**CCR1 (Cinnamoyl-CoA reductase 1) in Arabidopsis thaliana**

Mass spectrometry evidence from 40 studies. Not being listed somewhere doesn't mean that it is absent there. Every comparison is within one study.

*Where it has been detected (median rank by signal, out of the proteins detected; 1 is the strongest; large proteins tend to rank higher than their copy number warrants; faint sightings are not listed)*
  seed [#1200 of 7800 (1 study)]
  root [#1400 of 5700 (6 studies, 690 to 2500)]
  whole plant [#1500 of 4600 (5 studies, 1400 to 3500)]
  leaf epidermis [#1500 of 3700 (1 study)]
  leaf [#1400 of 3100 (8 studies, middle half 1300 to 1800)]
  dry seed [#1500 of 2800 (1 study)]
  shoot [#1900 of 4100 (6 studies, 97 to 4100)]
  seedling [#2000 of 4700 (13 studies, middle half 1600 to 2300)]
  leaf epidermis (Arabidopsis thaliana with Fusarium graminearum) [#1900 of 3600 (1 study)]
  rosette [#2200 of 3800 (3 studies, 1100 to 2800)]

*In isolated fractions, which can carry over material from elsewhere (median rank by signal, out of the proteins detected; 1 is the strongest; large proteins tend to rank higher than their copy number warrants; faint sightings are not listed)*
  chloroplasts [#1100 of 3700 (1 study)]

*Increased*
  8 h high light vs normal light [leaves of 5-week-old Arabidopsis thaliana Col-0 plants]: 2.4-fold (n=4)
  8 h high light vs normal light, in deg1 mutant [leaves of 5-week-old Arabidopsis thaliana Col-0 plants]: 1.7-fold (n=4)
  proUBQ10::sfGFP-MfnG (OMY-producing) vs wild type [shoots of 14-day-old Arabidopsis thaliana seedlings grown on MS Gelzan plates]: 2.3-fold (n=3)
  light-grown vs dark-grown [Arabidopsis thaliana cell suspension cultures]: 2.2-fold (n=4)
  nitrogen starvation vs control with nitrogen [Arabidopsis thaliana Col-0 plants]: 2.2-fold (n=4)
  nitrogen starvation vs control with nitrogen, in atg5 knockout [Arabidopsis thaliana plants]: 2.9-fold (n=4)
  nitrogen starvation vs control with nitrogen, in atg7 knockout [Arabidopsis thaliana plants]: 3-fold (n=4)
  nitrogen starvation vs control with nitrogen, in atg8 nine-gene mutant [Arabidopsis thaliana plants]: 3-fold (n=4)

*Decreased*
  10 mM KNO3 vs 1 mM KNO3, in Col-0 wild type [roots of 11-day-old Arabidopsis thaliana seedlings]: 1.9-fold (n=4)
  10 mM KNO3 vs 1 mM KNO3, in nlp7 mutant [roots of 11-day-old Arabidopsis thaliana seedlings]: 1.5-fold (n=4)
  10 mM KNO3 vs 1 mM KNO3, in anac mutant [roots of 11-day-old Arabidopsis thaliana seedlings]: 1.6-fold (n=3)
  carbon starvation vs control with carbon [Arabidopsis thaliana Col-0 plants]: 1.5-fold (n=4)